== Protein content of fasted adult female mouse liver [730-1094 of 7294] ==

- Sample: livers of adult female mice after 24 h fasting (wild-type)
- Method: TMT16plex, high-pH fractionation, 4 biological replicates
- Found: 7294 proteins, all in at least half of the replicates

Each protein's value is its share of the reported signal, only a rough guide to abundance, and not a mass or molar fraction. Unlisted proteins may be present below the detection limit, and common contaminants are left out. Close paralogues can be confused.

- Slc25a3, Solute carrier family 25 member 3	0.034%
- Cyp3a25, Cytochrome P450 3A25	0.034%
- Gsto1, Glutathione S-transferase omega-1	0.034%
- Rnh1, Ribonuclease inhibitor	0.034%
- Ptbp1, Polypyrimidine tract-binding protein 1	0.034%
- Sf3b2, Splicing factor 3B subunit 2	0.034%
- Lgals9, Galectin-9	0.034%
- Epb41l2, Band 4.1-like protein 2	0.034%
- Sec24a, Protein transport protein Sec24A	0.034%
- Agmat, Guanidino acid hydrolase, mitochondrial	0.034%
- Park7, Parkinson disease protein 7 homolog	0.034%
- Cyp8b1, 7-alpha-hydroxycholest-4-en-3-one 12-alpha-hydroxylase	0.034%
- Hdgf, Hepatoma-derived growth factor	0.034%
- Sacm1l, Phosphatidylinositol-3-phosphatase SAC1	0.034%
- Rps9, Small ribosomal subunit protein uS4	0.034%
- Vapb, Vesicle-associated membrane protein-associated protein B	0.034%
- Hsd17b11, Estradiol 17-beta-dehydrogenase 11	0.034%
- Itga1, Integrin alpha-1	0.034%
- Crat, Carnitine O-acetyltransferase	0.034%
- Mecr, Enoyl-[acyl-carrier-protein] reductase, mitochondrial	0.034%
- Qdpr, Dihydropteridine reductase	0.034%
- Psme2, Proteasome activator complex subunit 2	0.034%
- Vwa5a, von Willebrand factor A domain-containing protein 5A	0.034%
- Alcam, CD166 antigen	0.034%
- Cox4i1, Cytochrome c oxidase subunit 4 isoform 1, mitochondrial	0.034%
- Egfr, Epidermal growth factor receptor	0.034%
- Eif3h, Eukaryotic translation initiation factor 3 subunit H	0.033%
- Atp5po, ATP synthase peripheral stalk subunit OSCP, mitochondrial	0.033%
- Pcyox1, Prenylcysteine oxidase 1	0.033%
- Pafah2, Platelet-activating factor acetylhydrolase 2, cytoplasmic	0.033%
- Tnks1bp1, 182 kDa tankyrase-1-binding protein	0.033%
- Rhoa, Transforming protein RhoA	0.033%
- Hnrnpl, Heterogeneous nuclear ribonucleoprotein L	0.033%
- Tmt1b, Thiol S-methyltransferase TMT1B	0.033%
- Kars1, Lysine--tRNA ligase	0.033%
- Kyat1, Kynurenine--oxoglutarate transaminase 1	0.033%
- Cul4a, Cullin-4A	0.033%
- Psmb4, Proteasome subunit beta type-4	0.033%
- Parp1, Poly [ADP-ribose] polymerase 1	0.033%
- Tfam, Transcription factor A, mitochondrial	0.033%
- Pecr, Peroxisomal trans-2-enoyl-CoA reductase	0.033%
- Gclc, Glutamate--cysteine ligase catalytic subunit	0.033%
- Ap2m1, AP-2 complex subunit mu	0.033%
- Eif3c, Eukaryotic translation initiation factor 3 subunit C	0.033%
- Mgll, Monoglyceride lipase	0.033%
- Msra, Mitochondrial peptide methionine sulfoxide reductase	0.033%
- Esd, S-formylglutathione hydrolase	0.033%
- Eif2s1, Eukaryotic translation initiation factor 2 subunit 1	0.033%
- Cul2, Cullin-2	0.033%
- Erc1, ELKS/Rab6-interacting/CAST family member 1	0.033%
- Ndufa10, NADH dehydrogenase [ubiquinone] 1 alpha subcomplex subunit 10, mitochondrial	0.033%
- Fbl, rRNA 2'-O-methyltransferase fibrillarin	0.033%
- Abhd14b, Putative protein-lysine deacylase ABHD14B	0.033%
- Ap3d1, AP-3 complex subunit delta-1	0.033%
- Diaph1, Protein diaphanous homolog 1	0.033%
- Txndc5, Thioredoxin domain-containing protein 5	0.033%
- Sf3b3, Splicing factor 3B subunit 3	0.033%
- Gstt3, Glutathione S-transferase theta-3	0.033%
- Rps10, Small ribosomal subunit protein eS10	0.033%
- Rps27a, Ubiquitin-ribosomal protein eS31 fusion protein	0.032%
- Prkcsh, Glucosidase 2 subunit beta	0.032%
- Srp54, Signal recognition particle subunit SRP54	0.032%
- Plaa, Phospholipase A-2-activating protein	0.032%
- Gstt1, Glutathione S-transferase theta-1	0.032%
- Gchfr, GTP cyclohydrolase 1 feedback regulatory protein	0.032%
- Flii, Protein flightless-1 homolog	0.032%
- Stat1, Signal transducer and activator of transcription 1	0.032%
- Nop56, Nucleolar protein 56	0.032%
- Pcyt2, Ethanolamine-phosphate cytidylyltransferase	0.032%
- Ppia, Peptidyl-prolyl cis-trans isomerase A	0.032%
- Ighm, Immunoglobulin heavy constant mu	0.032%
- Atl2, Atlastin-2	0.032%
- Fech, Ferrochelatase, mitochondrial	0.032%
- Abce1, ATP-binding cassette sub-family E member 1	0.032%
- Helz2, 3'-5' exoribonuclease HELZ2	0.032%
- Dnaja1, DnaJ homolog subfamily A member 1	0.032%
- Septin9, Septin-9	0.032%
- Sfxn2, Sideroflexin-2	0.032%
- Stab2, Stabilin-2	0.032%
- Nit1, Deaminated glutathione amidase	0.032%
- Ppib, Peptidyl-prolyl cis-trans isomerase B	0.032%
- Scpep1, Retinoid-inducible serine carboxypeptidase	0.032%
- Usp4, Ubiquitin carboxyl-terminal hydrolase 4	0.032%
- Ctsb, Cathepsin B	0.032%
- Akr1c12, Aldo-keto reductase a	0.032%
- Trim28, Transcription intermediary factor 1-beta	0.032%
- Ddah1, N(G),N(G)-dimethylarginine dimethylaminohydrolase 1	0.032%
- Mtdh, Protein LYRIC	0.032%
- Abcd2, ATP-binding cassette sub-family D member 2	0.032%
- Ddc, Aromatic-L-amino-acid decarboxylase	0.031%
- Eif4b, Eukaryotic translation initiation factor 4B	0.031%
- Amt, Aminomethyltransferase, mitochondrial	0.031%
- Calu, Calumenin	0.031%
- Ndufs8, NADH dehydrogenase [ubiquinone] iron-sulfur protein 8, mitochondrial	0.031%
- Samm50, Sorting and assembly machinery component 50 homolog	0.031%
- Arfgef2, Brefeldin A-inhibited guanine nucleotide-exchange protein 2	0.031%
- Mtch2, Mitochondrial carrier homolog 2	0.031%
- Psmd6, 26S proteasome non-ATPase regulatory subunit 6	0.031%
- Mpc2, Mitochondrial pyruvate carrier 2	0.031%
- Acin1, Apoptotic chromatin condensation inducer in the nucleus	0.031%
- Abcc6, ATP-binding cassette sub-family C member 6	0.031%
- Agxt, Alanine--glyoxylate aminotransferase	0.031%
- Sar1b, Small COPII coat GTPase SAR1B	0.031%
- Usp47, Ubiquitin carboxyl-terminal hydrolase 47	0.031%
- Ehd3, EH domain-containing protein 3	0.031%
- Snx5, Sorting nexin-5	0.031%
- Hspa4l, Heat shock 70 kDa protein 4L	0.031%
- Safb, Scaffold attachment factor B1	0.031%
- Inhca, Inhibitor of carbonic anhydrase	0.031%
- Ndufs3, NADH dehydrogenase [ubiquinone] iron-sulfur protein 3, mitochondrial	0.031%
- Tjp2, Tight junction protein 2	0.031%
- Xpo7, Exportin-7	0.031%
- Kynu, Kynureninase	0.031%
- Cyb5a, Cytochrome b5	0.031%
- Trip11, Thyroid hormone receptor interactor 11	0.03%
- Clip1, CAP-Gly domain-containing linker protein 1	0.03%
- Anxa7, Annexin A7	0.03%
- Phyh, Phytanoyl-CoA dioxygenase, peroxisomal	0.03%
- Hagh, Hydroxyacylglutathione hydrolase, mitochondrial	0.03%
- Cyp2f2, Cytochrome P450 2F2	0.03%
- Mylk, Myosin light chain kinase, smooth muscle	0.03%
- Cyfip1, Cytoplasmic FMR1-interacting protein 1	0.03%
- Shpk, Sedoheptulokinase	0.03%
- Grhpr, Glyoxylate reductase/hydroxypyruvate reductase	0.03%
- Itpr1, Inositol 1,4,5-trisphosphate-gated calcium channel ITPR1	0.03%
- Rps14, Small ribosomal subunit protein uS11	0.03%
- Qprt, Nicotinate-nucleotide pyrophosphorylase [carboxylating]	0.03%
- Acot3, Acyl-coenzyme A thioesterase 3	0.03%
- Top1, DNA topoisomerase 1	0.03%
- Slc25a12, Electrogenic aspartate/glutamate antiporter SLC25A12, mitochondrial	0.03%
- Timm44, Mitochondrial import inner membrane translocase subunit TIM44	0.03%
- Coro1c, Coronin-1C	0.03%
- Acy3, N-acyl-aromatic-L-amino acid amidohydrolase (carboxylate-forming)	0.03%
- Serpinb6, Serpin B6	0.03%
- Pdhb, Pyruvate dehydrogenase E1 component subunit beta, mitochondrial	0.03%
- Srpra, Signal recognition particle receptor subunit alpha	0.03%
- Ldhd, Probable D-lactate dehydrogenase, mitochondrial	0.03%
- Gda, Guanine deaminase	0.03%
- Ufl1, E3 UFM1-protein ligase 1	0.03%
- Cfb, Complement factor B	0.03%
- Rmdn1, Regulator of microtubule dynamics protein 1	0.03%
- Rpl8, Large ribosomal subunit protein uL2	0.03%
- Sec24d, SEC24 homolog D, COPII coat complex component	0.03%
- Eef1d, Elongation factor 1-delta	0.03%
- Rigi, Antiviral innate immune response receptor RIG-I	0.03%
- Atp13a1, Endoplasmic reticulum transmembrane helix translocase	0.03%
- Rpl24, Large ribosomal subunit protein eL24	0.03%
- Bbox1, Gamma-butyrobetaine dioxygenase	0.03%
- Mettl26, Methyltransferase-like 26	0.03%
- Capn1, Calpain-1 catalytic subunit	0.03%
- Pon3, Serum paraoxonase/lactonase 3	0.03%
- Kpnb1, Importin subunit beta-1	0.03%
- Cbr4, 3-oxoacyl-[acyl-carrier-protein] reductase	0.03%
- Pbld2, Phenazine biosynthesis-like domain-containing protein 2	0.029%
- Galk1, Galactokinase	0.029%
- Stat3, Signal transducer and activator of transcription 3	0.029%
- Gm20441, glutathione transferase	0.029%
- Cyp2c23, Cytochrome P450 2C44	0.029%
- Uqcrb, Cytochrome b-c1 complex subunit 7	0.029%
- Ugdh, UDP-glucose 6-dehydrogenase	0.029%
- Eftud2, 116 kDa U5 small nuclear ribonucleoprotein component	0.029%
- Nucb1, Nucleobindin-1	0.029%
- Tpp1, Tripeptidyl-peptidase 1	0.029%
- Myl12a, Myosin, light chain 12A, regulatory, non-sarcomeric	0.029%
- Pctp, Phosphatidylcholine transfer protein	0.029%
- Dnpep, Aspartyl aminopeptidase	0.029%
- Lipa, Lysosomal acid lipase/cholesteryl ester hydrolase	0.029%
- Dsg2, Desmoglein-2	0.029%
- Eif4g2, Eukaryotic translation initiation factor 4 gamma 2	0.029%
- Rpl13a, Large ribosomal subunit protein uL13	0.029%
- Actr2, Actin-related protein 2	0.029%
- Sod1, Superoxide dismutase [Cu-Zn]	0.029%
- Usp24, Ubiquitin carboxyl-terminal hydrolase 24	0.029%
- Eef1b, Elongation factor 1-beta	0.029%
- Eps15, Epidermal growth factor receptor substrate 15	0.029%
- Tmem214, Transmembrane protein 214	0.029%
- Psmd13, 26S proteasome non-ATPase regulatory subunit 13	0.029%
- Dlg1, Disks large homolog 1	0.028%
- Cyp2j5, Cytochrome P450 2J5	0.028%
- Hykk, Hydroxylysine kinase	0.028%
- Ahcyl1, S-adenosylhomocysteine hydrolase-like protein 1	0.028%
- Cul3, Cullin-3	0.028%
- Enpp1, Ectonucleotide pyrophosphatase/phosphodiesterase family member 1	0.028%
- Ckap5, Cytoskeleton-associated protein 5	0.028%
- Ap1g1, AP-1 complex subunit gamma-1	0.028%
- Lmo7, LIM domain only 7	0.028%
- Atp5pf, ATP synthase peripheral stalk subunit F6, mitochondrial	0.028%
- Hspa1b, Heat shock 70 kDa protein 1B	0.028%
- Ola1, Obg-like ATPase 1	0.028%
- Lman1, Protein ERGIC-53	0.028%
- Bzw1, eIF5-mimic protein 2	0.028%
- Plin3, Perilipin-3	0.028%
- Uqcrfs1, Cytochrome b-c1 complex subunit Rieske, mitochondrial	0.028%
- Mtus1, Microtubule-associated tumor suppressor 1 homolog	0.028%
- Pm20d1, N-fatty-acyl-amino acid synthase/hydrolase PM20D1	0.028%
- Coq8a, Atypical kinase COQ8A, mitochondrial	0.028%
- Pygb, Glycogen phosphorylase, brain form	0.028%
- Pmpca, Mitochondrial-processing peptidase subunit alpha	0.028%
- Asph, Aspartyl/asparaginyl beta-hydroxylase	0.028%
- Alas1, 5-aminolevulinate synthase, non-specific, mitochondrial	0.028%
- Ces1e, Carboxylesterase 1E	0.028%
- Hp1bp3, Heterochromatin protein 1-binding protein 3	0.028%
- Rpl13, Large ribosomal subunit protein eL13	0.028%
- Txn, Thioredoxin	0.028%
- Etf1, Eukaryotic peptide chain release factor subunit 1	0.028%
- Lpp, Lipoma-preferred partner homolog	0.028%
- Iigp1, Interferon-inducible GTPase 1	0.028%
- Svil, Supervillin	0.028%
- Rps19, Small ribosomal subunit protein eS19	0.028%
- Ttpa, Alpha-tocopherol transfer protein	0.028%
- St13, Hsc70-interacting protein	0.028%
- Gsr, Glutathione reductase, mitochondrial	0.028%
- Glrx3, Glutaredoxin-3	0.028%
- Cyb5r3, NADH-cytochrome b5 reductase 3	0.028%
- Srrt, Serrate RNA effector molecule homolog	0.027%
- Cttn, Src substrate cortactin	0.027%
- Mtco2, Cytochrome c oxidase subunit 2	0.027%
- Paics, Bifunctional phosphoribosylaminoimidazole carboxylase/phosphoribosylaminoimidazole succinocarboxamide synthetase	0.027%
- Nup93, Nuclear pore complex protein Nup93	0.027%
- Dtx3l, E3 ubiquitin-protein ligase DTX3L	0.027%
- Rock1, Rho-associated protein kinase 1	0.027%
- Gpam, Glycerol-3-phosphate acyltransferase 1, mitochondrial	0.027%
- Ddx39a, ATP-dependent RNA helicase DDX39A	0.027%
- Farsb, Phenylalanine--tRNA ligase beta subunit	0.027%
- Dnaja3, DnaJ homolog subfamily A member 3, mitochondrial	0.027%
- Btd, Biotinidase	0.027%
- Dlst, Dihydrolipoyllysine-residue succinyltransferase component of 2-oxoglutarate dehydrogenase complex, mitochondrial	0.027%
- Slk, STE20-like serine/threonine-protein kinase	0.027%
- Eefsec, Selenocysteine-specific elongation factor	0.027%
- Pebp1, Phosphatidylethanolamine-binding protein 1	0.027%
- Baiap2, BAR/IMD domain-containing adapter protein 2	0.027%
- Gars1, Glycine--tRNA ligase	0.027%
- Thbs1, Thrombospondin-1	0.027%
- Coro7, Coronin-7	0.027%
- Washc2, WASH complex subunit 2	0.027%
- Psmc6, 26S proteasome regulatory subunit 10B	0.027%
- Atxn2, Ataxin-2	0.027%
- Eif3i, Eukaryotic translation initiation factor 3 subunit I	0.027%
- Glg1, Golgi apparatus protein 1	0.027%
- Asah1, Acid ceramidase	0.027%
- Srrm2, Serine/arginine repetitive matrix protein 2	0.027%
- Ago2, Protein argonaute-2	0.027%
- Farsa, Phenylalanine--tRNA ligase alpha subunit	0.027%
- Arpc2, Actin-related protein 2/3 complex subunit 2	0.027%
- Vdac1, Non-selective voltage-gated ion channel VDAC1	0.027%
- Gimap4, GTPase IMAP family member 4	0.027%
- Rpl12, Large ribosomal subunit protein uL11	0.027%
- Mecp2, Methyl-CpG-binding protein 2	0.027%
- Birc6, Dual E2 ubiquitin-conjugating enzyme/E3 ubiquitin-protein ligase BIRC6	0.027%
- Nckap1, Nck-associated protein 1	0.027%
- Txnrd2, Thioredoxin reductase 2, mitochondrial	0.027%
- Pfkl, ATP-dependent 6-phosphofructokinase, liver type	0.027%
- Blmh, Bleomycin hydrolase	0.027%
- Rplp1, Large ribosomal subunit protein P1	0.027%
- Ptgr2, Prostaglandin reductase 2	0.026%
- Hnrnpc, Heterogeneous nuclear ribonucleoproteins C1/C2	0.026%
- Tnxb, Tenascin X	0.026%
- Sds, L-serine dehydratase/L-threonine deaminase	0.026%
- Agpat3, 1-acyl-sn-glycerol-3-phosphate acyltransferase gamma	0.026%
- Thnsl2, Threonine synthase-like 2	0.026%
- Atp5f1c, ATP synthase F(1) complex subunit gamma, mitochondrial	0.026%
- Hnrnpul1, Heterogeneous nuclear ribonucleoprotein U-like protein 1	0.026%
- Ankfy1, Rabankyrin-5	0.026%
- Igf2r, Cation-independent mannose-6-phosphate receptor	0.026%
- Myh14, Myosin-14	0.026%
- Pter, N-acetyltaurine hydrolase	0.026%
- Ktn1, Kinectin	0.026%
- Psme1, Proteasome activator complex subunit 1	0.026%
- Ca1, Carbonic anhydrase 1	0.026%
- Rab2a, Ras-related protein Rab-2A	0.026%
- Dnajc13, DnaJ heat shock protein family (Hsp40) member C13	0.026%
- Sec23ip, SEC23-interacting protein	0.026%
- Dhx29, ATP-dependent RNA helicase DHX29	0.026%
- Nup98, Nuclear pore complex protein Nup98-Nup96	0.026%
- Ppl, Periplakin	0.026%
- Nudc, Nuclear migration protein nudC	0.026%
- Upb1, Beta-ureidopropionase	0.026%
- Clint1, Clathrin interactor 1	0.026%
- Gatd3, Glutamine amidotransferase-like class 1 domain-containing protein 3, mitochondrial	0.026%
- Ctsa, Lysosomal protective protein	0.026%
- Tecr, Very-long-chain enoyl-CoA reductase	0.026%
- Ptpn11, Tyrosine-protein phosphatase non-receptor type 11	0.026%
- Gamt, Guanidinoacetate N-methyltransferase	0.026%
- Golga2, Golgin subfamily A member 2	0.026%
- Rbp4, Retinol-binding protein 4	0.026%
- Son, Protein SON	0.026%
- Ndufb10, NADH dehydrogenase [ubiquinone] 1 beta subcomplex subunit 10	0.026%
- Fabp5, Fatty acid-binding protein 5	0.026%
- Cpq, Carboxypeptidase Q	0.026%
- Eps8l2, Epidermal growth factor receptor kinase substrate 8-like protein 2	0.026%
- Clybl, Citramalyl-CoA lyase, mitochondrial	0.026%
- Crip2, Cysteine-rich protein 2	0.026%
- Lactb2, Endoribonuclease LACTB2	0.026%
- Slc2a2, Solute carrier family 2, facilitated glucose transporter member 2	0.026%
- Hrg, Histidine-rich glycoprotein	0.026%
- Gcsh, Glycine cleavage system H protein, mitochondrial	0.026%
- Ctsh, Pro-cathepsin H	0.026%
- Strap, Serine-threonine kinase receptor-associated protein	0.026%
- Aldh16a1, Aldehyde dehydrogenase family 16 member A1	0.026%
- Sec16a, Protein transport protein Sec16A	0.025%
- Man2b1, Lysosomal alpha-mannosidase	0.025%
- Scrn2, Secernin-2	0.025%
- Calm3/Calm2/Calm1, Calmodulin-3	0.025%
- Rps13, Small ribosomal subunit protein uS15	0.025%
- Nup210, Nuclear pore membrane glycoprotein 210	0.025%
- Prrc2c, Protein PRRC2C	0.025%
- Fahd2a, Oxaloacetate tautomerase Fahd2a, mitochondrial	0.025%
- Rdh7, Retinol dehydrogenase 7	0.025%
- Sntb1, Beta-1-syntrophin	0.025%
- Cmas, N-acylneuraminate cytidylyltransferase	0.025%
- Pfas, Phosphoribosylformylglycinamidine synthase	0.025%
- Rpl10/Rpl10l, Large ribosomal subunit protein uL16	0.025%
- Arhgdib, Rho GDP-dissociation inhibitor 2	0.025%
- Rangap1, Ran GTPase-activating protein 1	0.025%
- Mov10, Putative helicase MOV-10	0.025%
- Ilf3, Interleukin enhancer-binding factor 3	0.025%
- Slc4a4, Electrogenic sodium bicarbonate cotransporter 1	0.025%
- Sart3, Spliceosome associated factor 3, U4/U6 recycling protein	0.025%
- Myh11, Myosin-11	0.025%
- Ipo5, Importin-5	0.025%
- Dcaf11, DDB1- and CUL4-associated factor 11	0.025%
- Psmd14, 26S proteasome non-ATPase regulatory subunit 14	0.025%
- Dhtkd1, 2-oxoadipate dehydrogenase complex component E1	0.025%
- Pex5, Peroxisomal targeting signal 1 receptor	0.025%
- Cnn3, Calponin-3	0.025%
- Gbf1, Golgi-specific brefeldin A-resistance guanine nucleotide exchange factor 1	0.025%
- Gmps, GMP synthase [glutamine-hydrolyzing]	0.025%
- Psma5, Proteasome subunit alpha type-5	0.025%
- Arhgef12, Rho guanine nucleotide exchange factor 12	0.025%
- Pkp2, Plakophilin-2	0.025%
- Eci2, Enoyl-CoA delta isomerase 2	0.025%
- Naxe, NAD(P)H-hydrate epimerase	0.025%
- Ddx6, Probable ATP-dependent RNA helicase DDX6	0.025%
- Api5, Apoptosis inhibitor 5	0.025%
- Elovl5, Very long chain fatty acid elongase 5	0.025%
- Nfs1, Cysteine desulfurase	0.025%
- Des, Desmin	0.025%
- Acadsb, Short/branched chain specific acyl-CoA dehydrogenase, mitochondrial	0.025%
- Tuba4a, Tubulin alpha-4A chain	0.025%
- Picalm, Phosphatidylinositol-binding clathrin assembly protein	0.025%
- Mpst, 3-mercaptopyruvate sulfurtransferase	0.025%
- Klkb1, Plasma kallikrein	0.025%
- Apoe, Apolipoprotein E	0.024%
- Rad23b, UV excision repair protein RAD23 homolog B	0.024%
- Srsf1, Serine/arginine-rich splicing factor 1	0.024%
- Hnrnpa1, Heterogeneous nuclear ribonucleoprotein A1	0.024%
- Ugt1a9, UDP-glucuronosyltransferase 1A9	0.024%
- Gaa, Lysosomal alpha-glucosidase	0.024%
- Eif5a/Eif5a2, Eukaryotic translation initiation factor 5A-1	0.024%
- Clic4, Chloride intracellular channel protein 4	0.024%
- Scfd1, Sec1 family domain-containing protein 1	0.024%
- Eif2a, Eukaryotic translation initiation factor 2A	0.024%
- Dnaja2, DnaJ homolog subfamily A member 2	0.024%
- Sqor, Sulfide:quinone oxidoreductase, mitochondrial	0.024%
- Vps26a, Vacuolar protein sorting-associated protein 26A	0.024%
- Ptcd3, Small ribosomal subunit protein mS39	0.024%
- Flad1, FAD synthase	0.024%
- Pgrmc1, Membrane-associated progesterone receptor component 1	0.024%
- Cops4, COP9 signalosome complex subunit 4	0.024%
- Pacsin2, Protein kinase C and casein kinase substrate in neurons protein 2	0.024%
- Nsf, Vesicle-fusing ATPase	0.024%
- Rab7a, Ras-related protein Rab-7a	0.024%
- Xpnpep3, Xaa-Pro aminopeptidase 3	0.024%
- Rpl19, Large ribosomal subunit protein eL19	0.024%
- Eif2s2, Eukaryotic translation initiation factor 2 subunit 2	0.024%